**kgtP – Alpha-ketoglutarate permease in Escherichia coli**

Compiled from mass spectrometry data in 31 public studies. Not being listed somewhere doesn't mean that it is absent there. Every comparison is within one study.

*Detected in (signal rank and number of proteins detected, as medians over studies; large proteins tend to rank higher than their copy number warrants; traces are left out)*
cultured cells	no. 670 of 2000 (23 studies, middle half 580 to 1100)
biofilm	no. 1200 of 2400 (1 study)
cultured cells (Escherichia coli with Escherichia virus T7)	no. 1700 of 2700 (1 study)

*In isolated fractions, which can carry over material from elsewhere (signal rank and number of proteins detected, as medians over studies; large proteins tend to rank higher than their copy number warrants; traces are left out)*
cultured cells, membranes	no. 260 of 1300 (1 study)
cultured cells, protein aggregates	no. 390 of 2400 (1 study)
cultured cells, membrane vesicles, gradient fraction 4	no. 470 of 2000 (1 study)
cultured cells, membrane vesicles, gradient fraction 3	no. 430 of 1600 (1 study)
cultured cells, membrane vesicles, gradient fraction 5	no. 510 of 2000 (1 study)
cultured cells, membrane vesicles, gradient fraction 6	no. 580 of 2000 (1 study)

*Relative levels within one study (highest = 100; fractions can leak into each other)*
fractions of cultured cells: membrane vesicles, gradient fraction 4 100, membrane vesicles, gradient fraction 3 93, membrane vesicles, gradient fraction 5 83, membrane vesicles, gradient fraction 2 75, down to membrane vesicles, gradient fraction 8 42
fractions of cultured cells: Tris/SDS-soluble fraction 100, Tris/Triton X-100-soluble fraction 49

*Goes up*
aerobic vs anaerobic growth, wild type [Escherichia coli K-12 MG1655 cells grown in MOPS glucose minimal medium]: 16-fold (n=3)
sdsR deletion vs wild type [Escherichia coli K-12 MG1655 cells grown in Gutnick minimal medium and nitrogen-starved for 24 h]: 1.5-fold (n=3)
hfq deletion vs wild type [Escherichia coli K-12 MG1655 cells grown in Gutnick minimal medium and nitrogen-starved for 24 h]: 3.3-fold (n=3)
0.45 mM glyphosate from start (chronic) vs vehicle control [Escherichia coli K-12 MG1655 cultures in minimal medium]: 1.9-fold (n=3)
0.95 mM glyphosate from start (chronic) vs vehicle control [Escherichia coli K-12 MG1655 cultures in minimal medium]: 2.6-fold (n=3)
K4M* strain vs K4e parental strain [engineered formatotrophic Escherichia coli K4 strains]: 2.2-fold (n=3)
evolved K4Me1 vs K4e parental strain [engineered formatotrophic Escherichia coli K4 strains]: 2.4-fold (n=3)
evolved K4Me2 vs K4e parental strain [engineered formatotrophic Escherichia coli K4 strains]: 2.8-fold (n=3)

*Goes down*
periplasmic hGH production (DsbA signal peptide) vs empty vector [Escherichia coli W3110 Δrha cells carrying a rhamnose-inducible expression vector, grown in LB]: 1.9-fold (n=3)
20S particles vs 30S particles, both in rneΔMTS strain [20S particles from sucrose gradients of Escherichia coli K-12 cells vs 30S ribosomal particles from sucrose gradients of Escherichia coli K-12 cells]: 7-fold (n=3)
early stationary phase vs exponential phase [Escherichia coli K-12 DH5α cells grown in M9LB medium]: 2.4-fold (n=3)
exponential phase vs lag phase [OOPS interphase (protein-RNA adducts) from UV-cross-linked Escherichia coli K-12 DH5α cells grown in M9LB medium]: 3.2-fold (n=3)
0.5 mM IPTG vs no IPTG, phaB plasmid [engineered E. coli strain MX203 cultures]: 1.7-fold (n=3)

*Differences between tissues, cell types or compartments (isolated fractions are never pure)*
Tris/Triton X-100-soluble fraction vs Tris-soluble fraction [Escherichia coli K-12 MG1655 cells grown in LB to early stationary phase]: quantified only in Triton-soluble (n=3)
Tris/SDS-soluble fraction vs Tris-soluble fraction [Escherichia coli K-12 MG1655 cells grown in LB to early stationary phase]: quantified only in SDS-soluble (n=3)